Mus musculus Nucleoside diphosphate kinase 6 (Nme6)

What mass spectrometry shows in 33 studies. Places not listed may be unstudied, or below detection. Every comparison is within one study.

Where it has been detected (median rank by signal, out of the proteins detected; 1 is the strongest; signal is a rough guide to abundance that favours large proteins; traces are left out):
- kidney tubules	rank 2900 of 6600 (1 study)
- pancreas	rank 3400 of 7900 (1 study)
- neural progenitor cells	rank 3700 of 6300 (1 study)
- spinal cord macrophages	rank 4500 of 8400 (1 study)
- hepatocytes	rank 4300 of 7100 (2 studies, 3400 to 5100)
- cardiac outflow tract	rank 4000 of 6200 (1 study)
- BV-2 cells	rank 4100 of 6200 (3 studies, 3300 to 5300)
- liver	rank 4500 of 7200 (9 studies, middle half 4300 to 5000)
- hepatoma cells	rank 4900 of 8600 (1 study)
- primary neurons	rank 5500 of 9200 (1 study)
- CD8+ T cells	rank 5300 of 7900 (1 study)
- fibroblasts	rank 5500 of 7900 (1 study)
- spinal cord stem cell cultures	rank 5400 of 7700 (1 study)

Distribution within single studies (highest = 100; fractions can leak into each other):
- fractions of 4T1 cells: blebbisomes 100, 2800 g pellet 20, motile vesicles 15, large extracellular vesicles 10, down to small extracellular vesicles 7

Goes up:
- brain of C57BL/6J mice | 4 weeks vs 1 week of age | 2.2-fold (n=9)
- EpCAM+ colonic epithelial cells sorted from distal colon of C57BL/6 mice | wild-type C. rodentium-attached cells (6 dpi) vs uninfected | 1.4-fold (n=3)
- EpCAM+ colonic epithelial cells sorted from distal colon of C57BL/6 mice | CRM12 C. rodentium-attached cells (6 dpi) vs uninfected | 1.4-fold (n=3)
- ultrapure mitochondria isolated from hearts of 11-week-old mice | Ssbp1 knockout vs control | 1.9-fold (n=5)
- ultrapure mitochondria isolated from hearts of 17-week-old mice | Ssbp1 knockout vs control | 3.3-fold (n=5)
- kidney of C57BL/6J mice | 4 weeks vs 1 week of age | 1.8-fold (n=10)
- liver of mice | liver-specific Lonp1 knockout vs wild type | 3.7-fold (n=3)
- sorted male germ cells from mouse testis | zygotene vs leptotene spermatocytes | 2.2-fold (n=3)

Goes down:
- membrane fraction of bone marrow cells from INR leukemic mice co-cultured with bone marrow endothelial cells | Compound 27 Elovl1 inhibitor (7 days) vs vehicle | 1.6-fold (n=3)
- mitochondria isolated from liver of adult C3H/HeJ mice | DEN-induced tumor vs saline-treated liver | 1.7-fold (n=8)
- livers of adult female mice after 24 h fasting | hepatocyte Tsc1 knockout vs wild type | 1.4-fold (n=4)
- liver of mice | high-fat diet vs normal chow diet | 1.6-fold (n=8)
- spleen of C57BL/6J mice | 4 weeks vs 1 week of age | 1.6-fold (n=10)